**HYR1 Glutathione peroxidase-like peroxiredoxin HYR1 in Saccharomyces cerevisiae**

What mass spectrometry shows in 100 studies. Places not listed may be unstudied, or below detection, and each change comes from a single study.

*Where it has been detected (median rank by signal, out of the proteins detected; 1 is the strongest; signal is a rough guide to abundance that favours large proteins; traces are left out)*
  meiotic cells: #360 of 2600 (1 study)
  cultured cells: #570 of 2900 (90 studies, middle half 410 to 700)
  colonies: #560 of 2500 (1 study)

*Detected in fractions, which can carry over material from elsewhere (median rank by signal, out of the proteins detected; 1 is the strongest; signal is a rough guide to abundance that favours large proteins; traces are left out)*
  cultured cells, crude membranes: #180 of 3500 (1 study)
  cultured cells, nucleus: #390 of 3300 (1 study)
  cultured cells, mitochondria: #380 of 2900 (4 studies, 130 to 840)
  cultured cells, 6,000 g pellet: #450 of 4000 (1 study)
  cultured cells, 12,000 g pellet: #480 of 3600 (1 study)
  cultured cells, 3,000 g pellet: #650 of 3900 (1 study)
  cultured cells, 24,000 g pellet: #630 of 3400 (1 study)
  cultured cells, vacuoles: #480 of 2000 (2 studies, 390 to 570)
  cultured cells, 1,000 g pellet: #710 of 3900 (1 study)
  cultured cells, cytosol: #620 of 2600 (1 study)
  cultured cells, soluble fraction: #640 of 2700 (1 study)

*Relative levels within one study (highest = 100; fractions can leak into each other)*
  fractions of cultured cells: crude membranes 100, whole 54, carbonate-washed membranes 25, ER membranes, Rtn1 immunoisolation 23
  fractions of cultured cells: 30 kDa filter retentate 100, 50 kDa filter retentate 44, 100 kDa filter retentate 25
  fractions of cultured cells: 6,000 g pellet 100, 3,000 g pellet 77, 12,000 g pellet 73, 1,000 g pellet 69, down to 78,000 g pellet 15

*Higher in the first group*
  soluble fraction of Saccharomyces cerevisiae cultures; 46 °C for 10 min vs 25 °C: 2.5x (n=3)
  soluble fraction of Saccharomyces cerevisiae cultures; 46 °C for 30 min vs 25 °C: 2.5x (n=3)

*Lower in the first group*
  soluble fraction of Saccharomyces cerevisiae cultures; 42 °C for 30 min then recovery at 25 °C vs 25 °C: 1.8x (n=3)
  Saccharomyces cerevisiae bioethanol strain Ethanol Red grown in anaerobic glucose-limited chemostats; 12 °C vs 30 °C: 3.6x (n=3)
  Saccharomyces cerevisiae cells; 2 h recovery vs YPE growth, wild type: 1.6x (n=3)

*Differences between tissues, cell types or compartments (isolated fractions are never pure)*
  Saccharomyces cerevisiae cells expressing Elo3 bait grown in SCD complete medium; Elo3-isolated ER membranes vs whole cell lysate: 1.8x lower (n=3)